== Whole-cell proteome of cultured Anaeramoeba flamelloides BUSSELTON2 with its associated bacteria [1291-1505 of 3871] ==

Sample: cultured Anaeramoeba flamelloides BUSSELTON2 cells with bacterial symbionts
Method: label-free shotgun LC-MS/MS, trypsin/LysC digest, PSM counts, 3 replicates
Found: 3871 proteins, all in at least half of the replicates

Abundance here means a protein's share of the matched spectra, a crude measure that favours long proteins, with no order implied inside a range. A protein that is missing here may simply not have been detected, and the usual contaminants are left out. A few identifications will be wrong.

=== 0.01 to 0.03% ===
{"gene_or_accession": "M0812_00073", "description": "NADPH:adrenodoxin oxidoreductase, mitochondrial", "organism": "Anaeramoeba flamelloides"}
{"gene_or_accession": "M0812_00178", "description": "Serine/threonine-protein kinase fhke-related", "organism": "Anaeramoeba flamelloides"}
{"gene_or_accession": "M0812_00488", "description": "Threonine synthase 1", "organism": "Anaeramoeba flamelloides"}
{"gene_or_accession": "M0812_00526", "description": "Eukaryotic translation initiation factor 3 subunit m", "organism": "Anaeramoeba flamelloides"}
{"gene_or_accession": "M0812_00899", "description": "60S ribosomal protein L17", "organism": "Anaeramoeba flamelloides"}
{"gene_or_accession": "M0812_01329", "description": "Ras-like protein rasd", "organism": "Anaeramoeba flamelloides"}
{"gene_or_accession": "M0812_01378", "description": "Serine/threonine-protein phosphatase", "organism": "Anaeramoeba flamelloides"}
{"gene_or_accession": "M0812_01392", "description": "Protein kinase domain-containing protein", "organism": "Anaeramoeba flamelloides"}
{"gene_or_accession": "M0812_01419", "description": "Uncharacterized protein", "organism": "Anaeramoeba flamelloides"}
{"gene_or_accession": "M0812_01455", "description": "Uncharacterized protein", "organism": "Anaeramoeba flamelloides"}
{"gene_or_accession": "M0812_01686", "description": "Adhesion regulating molecule 1 110 kDa cell membrane glycoprotein", "organism": "Anaeramoeba flamelloides"}
{"gene_or_accession": "M0812_02022", "description": "Calreticulin and calnexin", "organism": "Anaeramoeba flamelloides"}
{"gene_or_accession": "M0812_02143", "description": "Ap-4 complex subunit epsilon-1", "organism": "Anaeramoeba flamelloides"}
{"gene_or_accession": "M0812_02292", "description": "RNA-binding protein", "organism": "Anaeramoeba flamelloides"}
{"gene_or_accession": "M0812_02391", "description": "Ybak/aminoacyl-tRNA synthetase-associated domain-containing protein", "organism": "Anaeramoeba flamelloides"}
{"gene_or_accession": "M0812_02457", "description": "Copine-3", "organism": "Anaeramoeba flamelloides"}
{"gene_or_accession": "M0812_02594", "description": "Uncharacterized protein", "organism": "Anaeramoeba flamelloides"}
{"gene_or_accession": "M0812_02661", "description": "Protein aardvark", "organism": "Anaeramoeba flamelloides"}
{"gene_or_accession": "M0812_03066", "description": "60S ribosomal protein L14", "organism": "Anaeramoeba flamelloides"}
{"gene_or_accession": "M0812_03232", "description": "Uncharacterized protein", "organism": "Anaeramoeba flamelloides"}
{"gene_or_accession": "M0812_03477", "description": "Proteasome subunit beta", "organism": "Anaeramoeba flamelloides"}
{"gene_or_accession": "M0812_03689", "description": "Co-chaperone protein daf-41", "organism": "Anaeramoeba flamelloides"}
{"gene_or_accession": "M0812_03774", "description": "Ribonuclease t2", "organism": "Anaeramoeba flamelloides"}
{"gene_or_accession": "M0812_03818", "description": "Obg-like atpase", "organism": "Anaeramoeba flamelloides"}
{"gene_or_accession": "M0812_03831", "description": "Vacuolar import and degradation protein", "organism": "Anaeramoeba flamelloides"}
{"gene_or_accession": "M0812_03871", "description": "Ferredoxin", "organism": "Anaeramoeba flamelloides"}
{"gene_or_accession": "M0812_03902", "description": "Translocon-associated protein subunit alpha", "organism": "Anaeramoeba flamelloides"}
{"gene_or_accession": "M0812_03975", "description": "Succinate/fumarate transporter-related", "organism": "Anaeramoeba flamelloides"}
{"gene_or_accession": "M0812_04408", "description": "Solute carrier family", "organism": "Anaeramoeba flamelloides"}
{"gene_or_accession": "M0812_04768", "description": "Armadillo repeat-containing protein 4 armc4", "organism": "Anaeramoeba flamelloides"}
{"gene_or_accession": "M0812_04822", "description": "RNA-binding protein", "organism": "Anaeramoeba flamelloides"}
{"gene_or_accession": "M0812_04920", "description": "Pyridoxal phosphate homeostasis protein", "organism": "Anaeramoeba flamelloides"}
{"gene_or_accession": "M0812_05372", "description": "Eukaryotic translation initiation factor", "organism": "Anaeramoeba flamelloides"}
{"gene_or_accession": "M0812_05379", "description": "Dolichyl-phosphate-mannose--protein mannosyltransferase", "organism": "Anaeramoeba flamelloides"}
{"gene_or_accession": "M0812_05438", "description": "N(Alpha)-acetyltransferase 15/16 isoform a", "organism": "Anaeramoeba flamelloides"}
{"gene_or_accession": "M0812_05645", "description": "Serine/threonine-protein phosphatase", "organism": "Anaeramoeba flamelloides"}
{"gene_or_accession": "M0812_05686", "description": "Coatomer subunit delta", "organism": "Anaeramoeba flamelloides"}
{"gene_or_accession": "M0812_05703", "description": "Uncharacterized protein", "organism": "Anaeramoeba flamelloides"}
{"gene_or_accession": "M0812_05880", "description": "Lipoprotein", "organism": "Anaeramoeba flamelloides"}
{"gene_or_accession": "M0812_06037", "description": "Nfu1 iron-sulfur cluster scaffold", "organism": "Anaeramoeba flamelloides"}
{"gene_or_accession": "M0812_06287", "description": "Gtpase crac1b", "organism": "Anaeramoeba flamelloides"}
{"gene_or_accession": "M0812_06370", "description": "Cathepsin L", "organism": "Anaeramoeba flamelloides"}
{"gene_or_accession": "M0812_06421", "description": "Uncharacterized protein", "organism": "Anaeramoeba flamelloides"}
{"gene_or_accession": "M0812_06479", "description": "Cathepsin L", "organism": "Anaeramoeba flamelloides"}
{"gene_or_accession": "M0812_06658", "description": "Cysteine protease-like protein-related", "organism": "Anaeramoeba flamelloides"}
{"gene_or_accession": "M0812_06702", "description": "Small rab-related gtpase", "organism": "Anaeramoeba flamelloides"}
{"gene_or_accession": "M0812_06708", "description": "Protein racg", "organism": "Anaeramoeba flamelloides"}
{"gene_or_accession": "M0812_06710", "description": "Diflavin flavoprotein a 2-related", "organism": "Anaeramoeba flamelloides"}
{"gene_or_accession": "M0812_06882", "description": "Alpha-type protein kinase domain-containing protein", "organism": "Anaeramoeba flamelloides"}
{"gene_or_accession": "M0812_06931", "description": "Glycine cleavage system H protein", "organism": "Anaeramoeba flamelloides"}
{"gene_or_accession": "M0812_07121", "description": "deoxyribose-phosphate aldolase", "organism": "Anaeramoeba flamelloides"}
{"gene_or_accession": "M0812_07360", "description": "Prefoldin subunit", "organism": "Anaeramoeba flamelloides"}
{"gene_or_accession": "M0812_07398", "description": "Uncharacterized protein", "organism": "Anaeramoeba flamelloides"}
{"gene_or_accession": "M0812_07422", "description": "Mitochondrial carrier protein", "organism": "Anaeramoeba flamelloides"}
{"gene_or_accession": "M0812_07816", "description": "Ras-related protein rab-4a", "organism": "Anaeramoeba flamelloides"}
{"gene_or_accession": "M0812_07909", "description": "Proteasome subunit beta", "organism": "Anaeramoeba flamelloides"}
{"gene_or_accession": "M0812_08263", "description": "Ribosomal protein L30", "organism": "Anaeramoeba flamelloides"}
{"gene_or_accession": "M0812_08523", "description": "Nad(P)h-dependent fmn-containing oxidoreductase ywqn-related", "organism": "Anaeramoeba flamelloides"}
{"gene_or_accession": "M0812_08668", "description": "Probable ATP-dependent 6-phosphofructokinase", "organism": "Anaeramoeba flamelloides"}
{"gene_or_accession": "M0812_08787", "description": "Adp-ribosylation factor 4b-related", "organism": "Anaeramoeba flamelloides"}
{"gene_or_accession": "M0812_08790", "description": "BTB domain-containing protein", "organism": "Anaeramoeba flamelloides"}
{"gene_or_accession": "M0812_08823", "description": "Sh3 and f-bar domain-containing protein", "organism": "Anaeramoeba flamelloides"}
{"gene_or_accession": "M0812_09367", "description": "Ap-4 complex subunit epsilon-1", "organism": "Anaeramoeba flamelloides"}
{"gene_or_accession": "M0812_09372", "description": "Long-chain-fatty-acid--coa ligase", "organism": "Anaeramoeba flamelloides"}
{"gene_or_accession": "M0812_09708", "description": "Btk-binding protein-related", "organism": "Anaeramoeba flamelloides"}
{"gene_or_accession": "M0812_09820", "description": "Ras-related protein rab-4a", "organism": "Anaeramoeba flamelloides"}
{"gene_or_accession": "M0812_10453", "description": "EGF-like domain-containing protein", "organism": "Anaeramoeba flamelloides"}
{"gene_or_accession": "M0812_10904", "description": "Band 7 domain-containing protein", "organism": "Anaeramoeba flamelloides"}
{"gene_or_accession": "M0812_10947", "description": "BTB domain-containing protein", "organism": "Anaeramoeba flamelloides"}
{"gene_or_accession": "M0812_11443", "description": "Tricalbin-1-related", "organism": "Anaeramoeba flamelloides"}
{"gene_or_accession": "M0812_12083", "description": "Nedd8-conjugating enzyme ubc12-like-related", "organism": "Anaeramoeba flamelloides"}
{"gene_or_accession": "M0812_12225", "description": "Dystroglycan-related", "organism": "Anaeramoeba flamelloides"}
{"gene_or_accession": "M0812_12269", "description": "Proteasome subunit beta", "organism": "Anaeramoeba flamelloides"}
{"gene_or_accession": "M0812_12453", "description": "60S ribosomal protein L18", "organism": "Anaeramoeba flamelloides"}
{"gene_or_accession": "M0812_12476", "description": "Methionine synthase", "organism": "Anaeramoeba flamelloides"}
{"gene_or_accession": "M0812_12727", "description": "Ubiquitin", "organism": "Anaeramoeba flamelloides"}
{"gene_or_accession": "M0812_13075", "description": "Nucleoside diphosphate kinase", "organism": "Anaeramoeba flamelloides"}
{"gene_or_accession": "M0812_13177", "description": "Uncharacterized protein", "organism": "Anaeramoeba flamelloides"}
{"gene_or_accession": "M0812_13512", "description": "Rho gtpase-activating protein 68f", "organism": "Anaeramoeba flamelloides"}
{"gene_or_accession": "M0812_13852", "description": "Ras-related protein raba1f-like", "organism": "Anaeramoeba flamelloides"}
{"gene_or_accession": "M0812_13961", "description": "Eukaryotic translation initiation factor 3 subunit e", "organism": "Anaeramoeba flamelloides"}
{"gene_or_accession": "M0812_14271", "description": "mannose-1-phosphate guanylyltransferase", "organism": "Anaeramoeba flamelloides"}
{"gene_or_accession": "M0812_14449", "description": "Eukaryotic translation initiation factor 3 subunit m", "organism": "Anaeramoeba flamelloides"}
{"gene_or_accession": "M0812_14527", "description": "Spectrin beta chain", "organism": "Anaeramoeba flamelloides"}
{"gene_or_accession": "M0812_14734", "description": "Tip elongation aberrant protein", "organism": "Anaeramoeba flamelloides"}
{"gene_or_accession": "M0812_14827", "description": "28s rRNA (Cytosine(4447)-c(5))-methyltransferase-related", "organism": "Anaeramoeba flamelloides"}
{"gene_or_accession": "M0812_14850", "description": "Prefoldin subunit", "organism": "Anaeramoeba flamelloides"}
{"gene_or_accession": "M0812_14892", "description": "Translocon-associated protein subunit alpha", "organism": "Anaeramoeba flamelloides"}
{"gene_or_accession": "M0812_14917", "description": "40S ribosomal protein S17", "organism": "Anaeramoeba flamelloides"}
{"gene_or_accession": "M0812_15152", "description": "V-type proton ATPase subunit", "organism": "Anaeramoeba flamelloides"}
{"gene_or_accession": "M0812_15651", "description": "Defective in cullin neddylation protein", "organism": "Anaeramoeba flamelloides"}
{"gene_or_accession": "M0812_15723", "description": "Lysozyme protein", "organism": "Anaeramoeba flamelloides"}
{"gene_or_accession": "M0812_15977", "description": "Proliferation-associated protein 2g4", "organism": "Anaeramoeba flamelloides"}
{"gene_or_accession": "M0812_16103", "description": "26s proteasome non-atpase regulatory subunit 14", "organism": "Anaeramoeba flamelloides"}
{"gene_or_accession": "M0812_16214", "description": "Rcc1 and btb domain containing protein", "organism": "Anaeramoeba flamelloides"}
{"gene_or_accession": "M0812_16277", "description": "Calnexin 14d-related", "organism": "Anaeramoeba flamelloides"}
{"gene_or_accession": "M0812_16695", "description": "Guanine nucleotide-binding protein g(O) subunit alpha", "organism": "Anaeramoeba flamelloides"}
{"gene_or_accession": "M0812_17266", "description": "Coactosin", "organism": "Anaeramoeba flamelloides"}
{"gene_or_accession": "M0812_17398", "description": "Aminoacyl tRNA synthase complex-interacting multifunctional protein", "organism": "Anaeramoeba flamelloides"}
{"gene_or_accession": "M0812_17554", "description": "Centrosomal protein of 76 kDa", "organism": "Anaeramoeba flamelloides"}
{"gene_or_accession": "M0812_17825", "description": "Rho gtpase-activating protein 68f", "organism": "Anaeramoeba flamelloides"}
{"gene_or_accession": "M0812_17880", "description": "Dolichyl-diphosphooligosaccharide--protein glycosyltransferase subunit 1", "organism": "Anaeramoeba flamelloides"}
{"gene_or_accession": "M0812_17912", "description": "Proteasome assembly chaperone 2", "organism": "Anaeramoeba flamelloides"}
{"gene_or_accession": "M0812_18002", "description": "Eukaryotic translation initiation factor 5A", "organism": "Anaeramoeba flamelloides"}
{"gene_or_accession": "M0812_18131", "description": "Dolichyl-diphosphooligosaccharide--protein glycosyltransferase 48 kDa subunit", "organism": "Anaeramoeba flamelloides"}
{"gene_or_accession": "M0812_18193", "description": "Uncharacterized protein", "organism": "Anaeramoeba flamelloides"}
{"gene_or_accession": "M0812_18275", "description": "protein disulfide-isomerase", "organism": "Anaeramoeba flamelloides"}
{"gene_or_accession": "M0812_18280", "description": "Uncharacterized protein", "organism": "Anaeramoeba flamelloides"}
{"gene_or_accession": "M0812_18465", "description": "GyrI-like small molecule binding domain-containing protein", "organism": "Anaeramoeba flamelloides"}
{"gene_or_accession": "M0812_18546", "description": "V-type proton ATPase subunit", "organism": "Anaeramoeba flamelloides"}
{"gene_or_accession": "M0812_18992", "description": "3-methylornithine synthase", "organism": "Anaeramoeba flamelloides"}
{"gene_or_accession": "M0812_19241", "description": "3-isopropylmalate dehydratase small subunit 2-related", "organism": "Anaeramoeba flamelloides"}
{"gene_or_accession": "M0812_19592", "description": "Guanine nucleotide-binding protein g(O) subunit alpha", "organism": "Anaeramoeba flamelloides"}
{"gene_or_accession": "M0812_19693", "description": "Peptidase s45 penicillin amidase", "organism": "Anaeramoeba flamelloides"}
{"gene_or_accession": "M0812_20005", "description": "Ras-related protein rab-4a", "organism": "Anaeramoeba flamelloides"}
{"gene_or_accession": "M0812_20240", "description": "Cop9 signalosome complex subunit", "organism": "Anaeramoeba flamelloides"}
{"gene_or_accession": "M0812_20411", "description": "Coatomer subunit alpha", "organism": "Anaeramoeba flamelloides"}
{"gene_or_accession": "M0812_20666", "description": "Calmodulin-related", "organism": "Anaeramoeba flamelloides"}
{"gene_or_accession": "M0812_20883", "description": "Adp-ribosylation factor", "organism": "Anaeramoeba flamelloides"}
{"gene_or_accession": "M0812_21095", "description": "Eukaryotic translation initiation factor 3 subunit e", "organism": "Anaeramoeba flamelloides"}
{"gene_or_accession": "M0812_21181", "description": "Autophagy-related protein 27", "organism": "Anaeramoeba flamelloides"}
{"gene_or_accession": "M0812_21425", "description": "Osmc family protein", "organism": "Anaeramoeba flamelloides"}
{"gene_or_accession": "M0812_21449", "description": "26s proteasome non-atpase regulatory subunit", "organism": "Anaeramoeba flamelloides"}
{"gene_or_accession": "M0812_21796", "description": "AP complex subunit beta", "organism": "Anaeramoeba flamelloides"}
{"gene_or_accession": "M0812_21883", "description": "Uncharacterized protein", "organism": "Anaeramoeba flamelloides"}
{"gene_or_accession": "M0812_22236", "description": "Diflavin flavoprotein a 2-related", "organism": "Anaeramoeba flamelloides"}
{"gene_or_accession": "M0812_22241", "description": "Histone H3", "organism": "Anaeramoeba flamelloides"}
{"gene_or_accession": "M0812_22267", "description": "Proteasome subunit alpha type", "organism": "Anaeramoeba flamelloides"}
{"gene_or_accession": "M0812_22485", "description": "BTB domain-containing protein", "organism": "Anaeramoeba flamelloides"}
{"gene_or_accession": "M0812_22520", "description": "Pep-cterm sorting domain-containing protein", "organism": "Anaeramoeba flamelloides"}
{"gene_or_accession": "M0812_22580", "description": "E3 sumo-protein ligase ranbp2-related", "organism": "Anaeramoeba flamelloides"}
{"gene_or_accession": "M0812_22588", "description": "Btk-binding protein-related", "organism": "Anaeramoeba flamelloides"}
{"gene_or_accession": "M0812_22668", "description": "Necap-like protein", "organism": "Anaeramoeba flamelloides"}
{"gene_or_accession": "M0812_23606", "description": "26s proteasome non-atpase regulatory subunit", "organism": "Anaeramoeba flamelloides"}
{"gene_or_accession": "M0812_23779", "description": "dynamin GTPase", "organism": "Anaeramoeba flamelloides"}
{"gene_or_accession": "M0812_24147", "description": "Calcium binding protein", "organism": "Anaeramoeba flamelloides"}
{"gene_or_accession": "M0812_24366", "description": "Aminotransferase classes i and ii family protein", "organism": "Anaeramoeba flamelloides"}
{"gene_or_accession": "M0812_24498", "description": "Calmodulin-related", "organism": "Anaeramoeba flamelloides"}
{"gene_or_accession": "M0812_24530", "description": "Adenosine kinase", "organism": "Anaeramoeba flamelloides"}
{"gene_or_accession": "M0812_24729", "description": "Poly [ADP-ribose] polymerase", "organism": "Anaeramoeba flamelloides"}
{"gene_or_accession": "M0812_24814", "description": "Gamma-tubulin complex component", "organism": "Anaeramoeba flamelloides"}
{"gene_or_accession": "M0812_25069", "description": "Nucleic acid binding protein", "organism": "Anaeramoeba flamelloides"}
{"gene_or_accession": "M0812_25231", "description": "Nucleic acid binding protein", "organism": "Anaeramoeba flamelloides"}
{"gene_or_accession": "M0812_25275", "description": "Nad(P)h-dependent fmn-containing oxidoreductase ywqn-related", "organism": "Anaeramoeba flamelloides"}
{"gene_or_accession": "M0812_25561", "description": "Sh3 and f-bar domain-containing protein", "organism": "Anaeramoeba flamelloides"}
{"gene_or_accession": "M0812_25735", "description": "Phospholipase B-like", "organism": "Anaeramoeba flamelloides"}
{"gene_or_accession": "M0812_25759", "description": "peptidylprolyl isomerase", "organism": "Anaeramoeba flamelloides"}
{"gene_or_accession": "M0812_25793", "description": "Enolase-phosphatase e1", "organism": "Anaeramoeba flamelloides"}
{"gene_or_accession": "M0812_25926", "description": "Adhesion regulating molecule 1 110 kDa cell membrane glycoprotein", "organism": "Anaeramoeba flamelloides"}
{"gene_or_accession": "M0812_26091", "description": "Serine/threonine-protein kinase tnni3k-related", "organism": "Anaeramoeba flamelloides"}
{"gene_or_accession": "M0812_26239", "description": "Phosphatidylserine decarboxylase", "organism": "Anaeramoeba flamelloides"}
{"gene_or_accession": "M0812_26454", "description": "Calcium binding protein", "organism": "Anaeramoeba flamelloides"}
{"gene_or_accession": "M0812_26612", "description": "Selection and upkeep of intraepithelial t-cells protein 2-related", "organism": "Anaeramoeba flamelloides"}
{"gene_or_accession": "M0812_26671", "description": "Calreticulin and calnexin", "organism": "Anaeramoeba flamelloides"}
{"gene_or_accession": "M0812_26908", "description": "20 kDa chaperonin, chloroplastic", "organism": "Anaeramoeba flamelloides"}
{"gene_or_accession": "M0812_27110", "description": "Beta-hexosaminidase", "organism": "Anaeramoeba flamelloides"}
{"gene_or_accession": "M0812_27312", "description": "Nicalin", "organism": "Anaeramoeba flamelloides"}
{"gene_or_accession": "M0812_27356", "description": "60S ribosomal protein L14", "organism": "Anaeramoeba flamelloides"}
{"gene_or_accession": "M0812_27701", "description": "Cis-3-alkyl-4-alkyloxetan-2-one decarboxylase", "organism": "Anaeramoeba flamelloides"}
{"gene_or_accession": "M0812_27986", "description": "Protein arginine N-methyltransferase", "organism": "Anaeramoeba flamelloides"}
{"gene_or_accession": "M0812_28526", "description": "Copine", "organism": "Anaeramoeba flamelloides"}
{"gene_or_accession": "M0812_28569", "description": "Nucleic acid binding protein", "organism": "Anaeramoeba flamelloides"}
{"gene_or_accession": "M0812_28777", "description": "Zinc-type alcohol dehydrogenase-like protein c16a3.02c", "organism": "Anaeramoeba flamelloides"}
{"gene_or_accession": "M0812_29140", "description": "NAC-A/B domain-containing protein", "organism": "Anaeramoeba flamelloides"}
{"gene_or_accession": "M0812_29233", "description": "Elongation factor 1-beta", "organism": "Anaeramoeba flamelloides"}
{"gene_or_accession": "M0812_29444", "description": "Uncharacterized protein", "organism": "Anaeramoeba flamelloides"}
{"gene_or_accession": "M0812_29526", "description": "60S ribosomal protein L6", "organism": "Anaeramoeba flamelloides"}
{"gene_or_accession": "M0812_29793", "description": "Uncharacterized protein", "organism": "Anaeramoeba flamelloides"}
{"gene_or_accession": "M0812_30018", "description": "Stress response protein nst1", "organism": "Anaeramoeba flamelloides"}
{"gene_or_accession": "M0812_30019", "description": "DUF302 domain-containing protein", "organism": "Anaeramoeba flamelloides"}
{"gene_or_accession": "M0812_30338", "description": "Ankyrin repeat ph and sec7 domain containing protein secg-related", "organism": "Anaeramoeba flamelloides"}
{"gene_or_accession": "WDP83794.1", "description": "MAG: AAA family ATPase", "organism": "Desulfobacter sp."}
{"gene_or_accession": "WDP83819.1", "description": "MAG: MBL fold metallo-hydrolase", "organism": "Desulfobacter sp."}
{"gene_or_accession": "WDP83840.1", "description": "MAG: fumarate reductase iron-sulfur subunit", "organism": "Desulfobacter sp."}
{"gene_or_accession": "WDP84005.1", "description": "MAG: glycine betaine/L-proline ABC transporter substrate-binding protein ProX", "organism": "Desulfobacter sp."}
{"gene_or_accession": "WDP84105.1", "description": "MAG: flotillin-like protein FloA", "organism": "Desulfobacter sp."}
{"gene_or_accession": "WDP84286.1", "description": "MAG: aspartate--tRNA ligase", "organism": "Desulfobacter sp."}
{"gene_or_accession": "WDP84309.1", "description": "MAG: carbamoyl-phosphate synthase large subunit", "organism": "Desulfobacter sp."}
{"gene_or_accession": "WDP84522.1", "description": "MAG: phosphomannomutase/phosphoglucomutase", "organism": "Desulfobacter sp."}
{"gene_or_accession": "WDP84573.1", "description": "MAG: trigger factor", "organism": "Desulfobacter sp."}
{"gene_or_accession": "WDP84575.1", "description": "MAG: ATP-dependent Clp protease ATP-binding subunit ClpX", "organism": "Desulfobacter sp."}
{"gene_or_accession": "WDP84577.1", "description": "MAG: transcription termination factor Rho", "organism": "Desulfobacter sp."}
{"gene_or_accession": "WDP84602.1", "description": "MAG: 30S ribosomal protein S15", "organism": "Desulfobacter sp."}
{"gene_or_accession": "WDP85064.1", "description": "MAG: diaminopimelate decarboxylase", "organism": "Desulfobacter sp."}
{"gene_or_accession": "WDP85085.1", "description": "MAG: 5-formyltetrahydrofolate cyclo-ligase", "organism": "Desulfobacter sp."}
{"gene_or_accession": "WDP85463.1", "description": "MAG: bifunctional methylenetetrahydrofolate dehydrogenase/methenyltetrahydrofolate cyclohydrolase FolD", "organism": "Desulfobacter sp."}
{"gene_or_accession": "WDP85697.1", "description": "MAG: hypothetical protein HUN05_11625", "organism": "Desulfobacter sp."}
{"gene_or_accession": "WDP85827.1", "description": "MAG: ferritin family protein", "organism": "Desulfobacter sp."}
{"gene_or_accession": "WDP85833.1", "description": "MAG: FprA family A-type flavoprotein", "organism": "Desulfobacter sp."}
{"gene_or_accession": "WDP85894.1", "description": "MAG: (Fe-S)-binding protein", "organism": "Desulfobacter sp."}
{"gene_or_accession": "WDP85919.1", "description": "MAG: peptidoglycan-associated lipoprotein Pal", "organism": "Desulfobacter sp."}
{"gene_or_accession": "WDP86032.1", "description": "MAG: 4Fe-4S binding protein", "organism": "Desulfobacter sp."}
{"gene_or_accession": "WDP86371.1", "description": "MAG: aminotransferase class I/II-fold pyridoxal phosphate-dependent enzyme", "organism": "Desulfobacter sp."}
{"gene_or_accession": "WDP86397.1", "description": "MAG: 3-phosphoserine/phosphohydroxythreonine transaminase", "organism": "Desulfobacter sp."}
{"gene_or_accession": "WDP86485.1", "description": "MAG: long-chain fatty acid--CoA ligase", "organism": "Desulfobacter sp."}
{"gene_or_accession": "WDP86554.1", "description": "MAG: DUF4198 domain-containing protein", "organism": "Desulfobacter sp."}
{"gene_or_accession": "WDP86628.1", "description": "MAG: porphobilinogen synthase", "organism": "Desulfobacter sp."}
{"gene_or_accession": "WDP86653.1", "description": "MAG: acetate--CoA ligase", "organism": "Desulfobacter sp."}
{"gene_or_accession": "WDP86668.1", "description": "MAG: 2-isopropylmalate synthase", "organism": "Desulfobacter sp."}
{"gene_or_accession": "WDP86700.1", "description": "MAG: leucine--tRNA ligase", "organism": "Desulfobacter sp."}
{"gene_or_accession": "WDP86704.1", "description": "MAG: 30S ribosomal protein S6", "organism": "Desulfobacter sp."}
{"gene_or_accession": "WDP86746.1", "description": "MAG: transferase", "organism": "Desulfobacter sp."}
{"gene_or_accession": "WDP86748.1", "description": "MAG: hydrogenase", "organism": "Desulfobacter sp."}
{"gene_or_accession": "WDP87169.1", "description": "MAG: 30S ribosomal protein S13", "organism": "Desulfobacter sp."}
{"gene_or_accession": "WDP87173.1", "description": "MAG: 50S ribosomal protein L15", "organism": "Desulfobacter sp."}
{"gene_or_accession": "WDP87180.1", "description": "MAG: 50S ribosomal protein L14", "organism": "Desulfobacter sp."}
{"gene_or_accession": "WDP87184.1", "description": "MAG: 50S ribosomal protein L22", "organism": "Desulfobacter sp."}
{"gene_or_accession": "WDP87194.1", "description": "MAG: 50S ribosomal protein L10", "organism": "Desulfobacter sp."}
{"gene_or_accession": "WDP87196.1", "description": "MAG: 50S ribosomal protein L11", "organism": "Desulfobacter sp."}
{"gene_or_accession": "WDP87333.1", "description": "MAG: substrate-binding domain-containing protein", "organism": "Desulfobacter sp."}
{"gene_or_accession": "WDP87368.1", "description": "MAG: 3-deoxy-7-phosphoheptulonate synthase", "organism": "Desulfobacter sp."}
{"gene_or_accession": "WDP87506.1", "description": "MAG: 3-hydroxybutyryl-CoA dehydrogenase", "organism": "Desulfobacter sp."}
{"gene_or_accession": "WDP87931.1", "description": "MAG: nucleotide exchange factor GrpE", "organism": "Desulfobacter sp."}
{"gene_or_accession": "WDP88155.1", "description": "MAG: electron transfer flavoprotein subunit beta/FixA family protein", "organism": "Desulfobacter sp."}
{"gene_or_accession": "WDP88159.1", "description": "MAG: 30S ribosomal protein S5", "organism": "Desulfobacter sp."}